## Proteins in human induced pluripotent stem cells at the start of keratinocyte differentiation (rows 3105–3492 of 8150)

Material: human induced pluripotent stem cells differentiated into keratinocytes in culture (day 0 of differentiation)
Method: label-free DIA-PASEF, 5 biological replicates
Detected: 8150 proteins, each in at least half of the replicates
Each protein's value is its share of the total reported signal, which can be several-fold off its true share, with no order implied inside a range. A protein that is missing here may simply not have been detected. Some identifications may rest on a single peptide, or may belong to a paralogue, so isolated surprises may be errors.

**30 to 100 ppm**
AAK1 AP2-associated protein kinase 1
AATF Protein AATF
ABCF3 ATP-binding cassette sub-family F member 3
ABRAXAS2 BRISC complex subunit Abraxas 2
ACAD11 Acyl-CoA dehydrogenase family member 11
ACAD9 Complex I assembly factor ACAD9, mitochondrial
ACADSB Short/branched chain specific acyl-CoA dehydrogenase, mitochondrial
ACBD6 Acyl-CoA-binding domain-containing protein 6
ACSS3 Acyl-CoA synthetase short-chain family member 3, mitochondrial
ACYP1 Acylphosphatase-1
ADGRL2 Adhesion G protein-coupled receptor L2
ADPRS ADP-ribosylhydrolase ARH3
AGO1 Protein argonaute-1
AHCTF1 Protein ELYS
AK3 GTP:AMP phosphotransferase AK3, mitochondrial
AKAP6 A-kinase anchor protein 6
ALG2 Alpha-1,3/1,6-mannosyltransferase ALG2
ALG9 Alpha-1,2-mannosyltransferase ALG9
AMPD2 AMP deaminase 2
ANXA8L1 Annexin A8-like protein 1
ARHGAP35 Rho GTPase-activating protein 35
ARHGEF16 Rho guanine nucleotide exchange factor 16
ARIH1 E3 ubiquitin-protein ligase ARIH1
ARMCX1 Armadillo repeat-containing X-linked protein 1
ARMCX2 Armadillo repeat-containing X-linked protein 2
ARMCX3 Armadillo repeat-containing X-linked protein 3
ARRB2 Beta-arrestin-2
ARSK Arylsulfatase K
ASL Argininosuccinate lyase
ATN1 Atrophin-1
ATP2B4 Plasma membrane calcium-transporting ATPase 4
ATP2C1 Calcium-transporting ATPase type 2C member 1
ATP6AP1 V-type proton ATPase subunit S1
ATRAID All-trans retinoic acid-induced differentiation factor
AUH Methylglutaconyl-CoA hydratase, mitochondrial
AURKA Aurora kinase A
BABAM1 BRISC and BRCA1-A complex member 1
BDH1 D-beta-hydroxybutyrate dehydrogenase, mitochondrial
BET1 BET1 homolog
BRD7 Bromodomain-containing protein 7
C11orf68 UPF0696 protein C11orf68
C2CD5 C2 domain-containing protein 5
C9orf78 Splicing factor C9orf78
CBLL1 E3 ubiquitin-protein ligase Hakai
CC2D1A Coiled-coil and C2 domain-containing protein 1A
CCDC134 Coiled-coil domain-containing protein 134
CCDC137 Coiled-coil domain-containing protein 137
CCDC146 Coiled-coil domain-containing protein 146
CDCA7L Cell division cycle-associated 7-like protein
CDH3 Cadherin-3
CDYL Chromodomain Y-like protein
CENPH Centromere protein H
CGNL1 Cingulin-like protein 1
CHMP3 Charged multivesicular body protein 3
CLPB Mitochondrial disaggregase
CLTB Clathrin light chain B
CMIP C-Maf-inducing protein
CNOT7 CCR4-NOT transcription complex subunit 7
CNTLN Centlein
COASY Bifunctional coenzyme A synthase
COG1 Conserved oligomeric Golgi complex subunit 1
COG4 Conserved oligomeric Golgi complex subunit 4
COL12A1 Collagen alpha-1(XII) chain
COL6A1 Collagen alpha-1(VI) chain
COX5B Cytochrome c oxidase subunit 5B, mitochondrial
CTDNEP1 CTD nuclear envelope phosphatase 1
CTDSPL2 CTD small phosphatase-like protein 2
DBR1 Lariat debranching enzyme
DBT Lipoamide acyltransferase component of branched-chain alpha-keto acid dehydrogenase complex, mitochondrial
DCAKD Dephospho-CoA kinase domain-containing protein
DCTN3 Dynactin subunit 3
DDX31 ATP-dependent DNA helicase DDX31
DDX49 Probable ATP-dependent RNA helicase DDX49
DENND5A DENN domain-containing protein 5A
DHRS4 Dehydrogenase/reductase SDR family member 4
DHX16 Pre-mRNA-splicing factor ATP-dependent RNA helicase DHX16
DHX8 ATP-dependent RNA helicase DHX8
DIAPH3 Protein diaphanous homolog 3
DIP2B Disco-interacting protein 2 homolog B
DLG1 Disks large homolog 1
DLGAP4 Disks large-associated protein 4
DMAP1 DNA methyltransferase 1-associated protein 1
DOCK1 Dedicator of cytokinesis protein 1
EARS2 Nondiscriminating glutamyl-tRNA synthetase EARS2, mitochondrial
EBP 3-beta-hydroxysteroid-Delta(8),Delta(7)-isomerase
ECSIT Evolutionarily conserved signaling intermediate in Toll pathway, mitochondrial
EEFSEC Selenocysteine-specific elongation factor
ENDOG Endonuclease G, mitochondrial
EPB41L3 Band 4.1-like protein 3
EPHB2 Ephrin type-B receptor 2
EPHB4 Ephrin type-B receptor 4
EPS15 Epidermal growth factor receptor substrate 15
ERI1 3'-5' exoribonuclease 1
ERMP1 Endoplasmic reticulum metallopeptidase 1
EXOC1 Exocyst complex component 1
EXOC3 Exocyst complex component 3
EXOC6B Exocyst complex component 6B
EZH2 Histone-lysine N-methyltransferase EZH2
FADS1 Acyl-CoA (8-3)-desaturase
FAM136A Protein FAM136A
FBLN1 Fibulin-1
FBXO22 F-box only protein 22
FBXO7 F-box only protein 7
FECH Ferrochelatase, mitochondrial
FGD4 FYVE, RhoGEF and PH domain-containing protein 4
FGFR2 Fibroblast growth factor receptor 2
FHL3 Four and a half LIM domains protein 3
FIBP Acidic fibroblast growth factor intracellular-binding protein
FLAD1 FAD synthase
FOXO1 Forkhead box protein O1
FSTL1 Follistatin-related protein 1
FUCA1 Tissue alpha-L-fucosidase
FXR2 RNA-binding protein FXR2
GABARAP Gamma-aminobutyric acid receptor-associated protein
GALNT1 Polypeptide N-acetylgalactosaminyltransferase 1
GALT Galactose-1-phosphate uridylyltransferase
GAMT Guanidinoacetate N-methyltransferase
GATAD2B Transcriptional repressor p66-beta
GBA1 Lysosomal acid glucosylceramidase
GCC2 GRIP and coiled-coil domain-containing protein 2
GCLM Glutamate--cysteine ligase regulatory subunit
GEMIN8 Gem-associated protein 8
GGCX Vitamin K-dependent gamma-carboxylase
GHITM Growth hormone-inducible transmembrane protein
GINS3 DNA replication complex GINS protein PSF3
GIT1 ARF GTPase-activating protein GIT1
GLUD2 Glutamate dehydrogenase 2, mitochondrial
GM2A Ganglioside GM2 activator
GMPPA Mannose-1-phosphate guanylyltransferase regulatory subunit alpha
GNB1L Guanine nucleotide-binding protein subunit beta-like protein 1
GOLGB1 Golgin subfamily B member 1
GOSR1 Golgi SNAP receptor complex member 1
GPN3 GPN-loop GTPase 3
GPRC5B G-protein coupled receptor family C group 5 member B
GRK2 Beta-adrenergic receptor kinase 1
GRSF1 G-rich sequence factor 1
GSK3A Glycogen synthase kinase-3 alpha
GSTK1 Glutathione S-transferase kappa 1
GTPBP6 Putative GTP-binding protein 6
HAGH Hydroxyacylglutathione hydrolase, mitochondrial
HARS2 Histidine--tRNA ligase, mitochondrial
HAUS6 HAUS augmin-like complex subunit 6
HDGFL3 Hepatoma-derived growth factor-related protein 3
HEXIM1 Protein HEXIM1
HMCES Abasic site processing protein HMCES
HMGN5 High mobility group nucleosome-binding domain-containing protein 5
HOOK1 Protein Hook homolog 1
HSD17B7 3-keto-steroid reductase/17-beta-hydroxysteroid dehydrogenase 7
HSF1 Heat shock factor protein 1
ICMT Protein-S-isoprenylcysteine O-methyltransferase
IDH3B Isocitrate dehydrogenase [NAD] subunit beta, mitochondrial
IDH3G Isocitrate dehydrogenase [NAD] subunit gamma, mitochondrial
IGBP1 Immunoglobulin-binding protein 1
INF2 Inverted formin-2
INTS13 Integrator complex subunit 13
INTS15 Integrator complex subunit 15
INTS5 Integrator complex subunit 5
INTS9 Integrator complex subunit 9
ITGAV Integrin alpha-V
JAGN1 Protein jagunal homolog 1
KDM2A Lysine-specific demethylase 2A
KDM5C Lysine-specific demethylase 5C
KIF1B Kinesin-like protein KIF1B
KIF20B Kinesin-like protein KIF20B
LCLAT1 Lysocardiolipin acyltransferase 1
LEFTY1 Left-right determination factor 1
LGALS1 Galectin-1
LONRF2 LON peptidase N-terminal domain and RING finger protein 2
LPCAT3 Lysophospholipid acyltransferase 5
LRRN1 Leucine-rich repeat neuronal protein 1
LTV1 Protein LTV1 homolog
MAD2L2 Mitotic spindle assembly checkpoint protein MAD2B
MAGED4 Melanoma-associated antigen D4
MAP3K4 Mitogen-activated protein kinase kinase kinase 4
MAP7D1 MAP7 domain-containing protein 1
MAPK3 Mitogen-activated protein kinase 3
MAPT Microtubule-associated protein tau
MAU2 MAU2 chromatid cohesion factor homolog
MEAK7 MTOR-associated protein MEAK7
MED16 Mediator of RNA polymerase II transcription subunit 16
MED23 Mediator of RNA polymerase II transcription subunit 23
MEST Mesoderm-specific transcript homolog protein
MFN2 Mitofusin-2
MGAT1 Alpha-1,3-mannosyl-glycoprotein 2-beta-N-acetylglucosaminyltransferase
MGMT Methylated-DNA--protein-cysteine methyltransferase
MLF2 Myeloid leukemia factor 2
MMAB Corrinoid adenosyltransferase MMAB
MMP14 Matrix metalloproteinase-14
MPC2 Mitochondrial pyruvate carrier 2
MPRIP Myosin phosphatase Rho-interacting protein
MRPL12 Large ribosomal subunit protein bL12m
MRPL14 Large ribosomal subunit protein uL14m
MRPL18 Large ribosomal subunit protein uL18m
MRPL27 Large ribosomal subunit protein bL27m
MRPL35 Large ribosomal subunit protein bL35m
MRPL49 Large ribosomal subunit protein mL49
MRPS2 Small ribosomal subunit protein uS2m
MRPS35 Small ribosomal subunit protein mS35
MTARC2 Mitochondrial amidoxime reducing component 2
MTMR14 Phosphatidylinositol-3,5-bisphosphate 3-phosphatase MTMR14
MUC16 Mucin-16
MVP Major vault protein
NAA35 N-alpha-acetyltransferase 35, NatC auxiliary subunit
NAA40 N-alpha-acetyltransferase 40
NBAS NBAS subunit of NRZ tethering complex
NCBP3 Nuclear cap-binding protein subunit 3
NCK1 SH2/SH3 adapter protein NCK1
NDUFAF4 NADH dehydrogenase [ubiquinone] 1 alpha subcomplex assembly factor 4
NDUFB9 NADH dehydrogenase [ubiquinone] 1 beta subcomplex subunit 9
NDUFS5 NADH dehydrogenase [ubiquinone] iron-sulfur protein 5
NEMF Ribosome quality control complex subunit NEMF
NFATC2IP NFATC2-interacting protein
NIP7 60S ribosome subunit biogenesis protein NIP7 homolog
NIPSNAP2 Protein NipSnap homolog 2
NIPSNAP3A Protein NipSnap homolog 3A
NNT NAD(P) transhydrogenase, mitochondrial
NOC4L Nucleolar complex protein 4 homolog
NOPCHAP1 NOP protein chaperone 1
NRF1 Nuclear respiratory factor 1
NSUN5 28S rRNA (cytosine-C(5))-methyltransferase
NTHL1 Endonuclease III-like protein 1
NUDCD3 NudC domain-containing protein 3
NUFIP2 FMR1-interacting protein NUFIP2
NVL Nuclear valosin-containing protein-like
ODR4 Protein odr-4 homolog
ORC6 Origin recognition complex subunit 6
OSBPL8 Oxysterol-binding protein-related protein 8
OTUD6B Deubiquitinase OTUD6B
OTX2 Homeobox protein OTX2
OXA1L Mitochondrial inner membrane protein OXA1L
PAAT ATPase PAAT
PASK PAS domain-containing serine/threonine-protein kinase
PBXIP1 Pre-B-cell leukemia transcription factor-interacting protein 1
PCYT2 Ethanolamine-phosphate cytidylyltransferase
PDK3 [Pyruvate dehydrogenase (acetyl-transferring)] kinase isozyme 3, mitochondrial
PDLIM2 PDZ and LIM domain protein 2
PDLIM4 PDZ and LIM domain protein 4
PDXP Chronophin
PERP p53 apoptosis effector related to PMP-22
PEX1 Peroxisomal ATPase PEX1
PFKFB2 6-phosphofructo-2-kinase/fructose-2,6-bisphosphatase 2
PGM2L1 Glucose 1,6-bisphosphate synthase
PHF3 PHD finger protein 3
PHYHIP Phytanoyl-CoA hydroxylase-interacting protein
PIAS1 E3 SUMO-protein ligase PIAS1
PIK3C3 Phosphatidylinositol 3-kinase catalytic subunit type 3
PIK3R2 Phosphatidylinositol 3-kinase regulatory subunit beta
PIR Pirin
PITRM1 Presequence protease, mitochondrial
PKP4 Plakophilin-4
PLEKHA6 Pleckstrin homology domain-containing family A member 6
PNPLA6 Patatin-like phospholipase domain-containing protein 6
POLR3A DNA-directed RNA polymerase III subunit RPC1
POLR3B DNA-directed RNA polymerase III subunit RPC2
POLR3C DNA-directed RNA polymerase III subunit RPC3
POLR3F DNA-directed RNA polymerase III subunit RPC6
POLR3G DNA-directed RNA polymerase III subunit RPC7
POP1 Ribonucleases P/MRP protein subunit POP1
POP7 Ribonuclease P protein subunit p20
PPIL2 RING-type E3 ubiquitin-protein ligase PPIL2
PPIP5K2 Inositol hexakisphosphate and diphosphoinositol-pentakisphosphate kinase 2
PPOX Protoporphyrinogen oxidase
PPP2R5C Serine/threonine-protein phosphatase 2A 56 kDa regulatory subunit gamma isoform
PPP3CB Serine/threonine-protein phosphatase 2B catalytic subunit beta isoform
PREB Guanine nucleotide-exchange factor SEC12
PRODH Proline dehydrogenase 1, mitochondrial
PSAP Prosaposin
PSEN1 Presenilin-1
PSMD10 26S proteasome non-ATPase regulatory subunit 10
PSRC1 Proline/serine-rich coiled-coil protein 1
QPCTL Glutaminyl-peptide cyclotransferase-like protein
QSOX2 Sulfhydryl oxidase 2
RAB25 Ras-related protein Rab-25
RAB8B Ras-related protein Rab-8B
RABGGTB Geranylgeranyl transferase type-2 subunit beta
RAD51 DNA repair protein RAD51 homolog 1
RAF1 RAF proto-oncogene serine/threonine-protein kinase
RAI14 Ankycorbin
RALBP1 RalA-binding protein 1
RAP2B Ras-related protein Rap-2b
RB1 Retinoblastoma-associated protein
RBM42 RNA-binding protein 42
RBM47 RNA-binding protein 47
RBMS1 RNA-binding motif, single-stranded-interacting protein 1
RCOR1 REST corepressor 1
RDH14 Retinol dehydrogenase 14
RETREG3 Reticulophagy regulator 3
RGPD3 RanBP2-like and GRIP domain-containing protein 3
RIOK1 Serine/threonine-protein kinase RIO1
RIOK2 Serine/threonine-protein kinase RIO2
RIOX1 Ribosomal oxygenase 1
RIPK3 Receptor-interacting serine/threonine-protein kinase 3
RMDN1 Regulator of microtubule dynamics protein 1
RMI2 RecQ-mediated genome instability protein 2
RNASEH2A Ribonuclease H2 subunit A
ROR1 Inactive tyrosine-protein kinase transmembrane receptor ROR1
RPF1 Ribosome production factor 1
RPP40 Ribonuclease P protein subunit p40
RPS19BP1 Active regulator of SIRT1
RPS6KA3 Ribosomal protein S6 kinase alpha-3
SCARB2 Lysosome membrane protein 2
SCCPDH Saccharopine dehydrogenase-like oxidoreductase
SELENOH Selenoprotein H
SETD3 Actin-histidine N-methyltransferase
SH3BGRL2 SH3 domain-binding glutamic acid-rich-like protein 2
SH3BP1 SH3 domain-binding protein 1
SH3BP4 SH3 domain-binding protein 4
SHC1 SHC-transforming protein 1
SKP1 S-phase kinase-associated protein 1
SLC25A10 Mitochondrial dicarboxylate carrier
SLC2A10 Solute carrier family 2, facilitated glucose transporter member 10
SLC44A2 Choline transporter-like protein 2
SLC4A7 Sodium bicarbonate cotransporter 3
SLK STE20-like serine/threonine-protein kinase
SLX9 Ribosome biogenesis protein SLX9 homolog
SMAP Small acidic protein
SMN1 Survival motor neuron protein
SMPDL3B Acid sphingomyelinase-like phosphodiesterase 3b
SNF8 Vacuolar-sorting protein SNF8
SNRNP27 U4/U6.U5 small nuclear ribonucleoprotein 27 kDa protein
SNTB1 Beta-1-syntrophin
SNX4 Sorting nexin-4
SORBS3 Vinexin
SP3 Transcription factor Sp3
SPDL1 Protein Spindly
SPECC1L Cytospin-A
SPINT2 Kunitz-type protease inhibitor 2
SPRYD4 SPRY domain-containing protein 4
SQLE Squalene monooxygenase
SRBD1 S1 RNA-binding domain-containing protein 1
SREK1 Splicing regulatory glutamine/lysine-rich protein 1
STAT2 Signal transducer and activator of transcription 2
SUCLG2 Succinate--CoA ligase [GDP-forming] subunit beta, mitochondrial
SUN1 SUN domain-containing protein 1
SYNE1 Nesprin-1
SYNE2 Nesprin-2
TBC1D13 TBC1 domain family member 13
TBC1D17 TBC1 domain family member 17
TCAF1 TRPM8 channel-associated factor 1
TDP2 Tyrosyl-DNA phosphodiesterase 2
TDRP Testis development-related protein
TFB1M Dimethyladenosine transferase 1, mitochondrial
TFG Protein TFG
THAP11 THAP domain-containing protein 11
TIMELESS Protein timeless homolog
TMEM127 Transmembrane protein 127
TMEM87A Transmembrane protein 87A
TMT1A Thiol S-methyltransferase TMT1A
TONSL Tonsoku-like protein
TOP1MT DNA topoisomerase I, mitochondrial
TPD52 Tumor protein D52
TRIM27 Zinc finger protein RFP
TRRAP Transformation/transcription domain-associated protein
TSEN54 tRNA-splicing endonuclease subunit Sen54
TSPYL5 Testis-specific Y-encoded-like protein 5
TUBG1 Tubulin gamma-1 chain
TXLNG Gamma-taxilin
TXNL4A Thioredoxin-like protein 4A
UBE2T Ubiquitin-conjugating enzyme E2 T
UBE4B Ubiquitin conjugation factor E4 B
UFSP2 Ufm1-specific protease 2
UHRF2 E3 ubiquitin-protein ligase UHRF2
UQCC1 Ubiquinol-cytochrome c reductase complex assembly factor 1
URB2 Unhealthy ribosome biogenesis protein 2 homolog
USP22 Ubiquitin carboxyl-terminal hydrolase 22
USP24 Ubiquitin carboxyl-terminal hydrolase 24
USP44 Ubiquitin carboxyl-terminal hydrolase 44
USP47 Ubiquitin carboxyl-terminal hydrolase 47
UTP14A U3 small nucleolar RNA-associated protein 14 homolog A
VAMP8 Vesicle-associated membrane protein 8
VIRMA Protein virilizer homolog
VPS36 Vacuolar protein-sorting-associated protein 36
VWA5A von Willebrand factor A domain-containing protein 5A
VWA8 von Willebrand factor A domain-containing protein 8
WASHC4 WASH complex subunit 4
WBP4 WW domain-binding protein 4
WRN Bifunctional 3'-5' exonuclease/ATP-dependent helicase WRN
XRCC4 DNA repair protein XRCC4
XXYLT1 Xyloside xylosyltransferase 1
YAP1 Transcriptional coactivator YAP1
ZBTB32 Zinc finger and BTB domain-containing protein 32
ZFP36L2 mRNA decay activator protein ZFP36L2
ZMIZ1 Zinc finger MIZ domain-containing protein 1
ZNF22 Zinc finger protein 22
ZNF512 Zinc finger protein 512
ZNF579 Zinc finger protein 579
ZNF644 Zinc finger protein 644
ZNF93 Zinc finger protein 93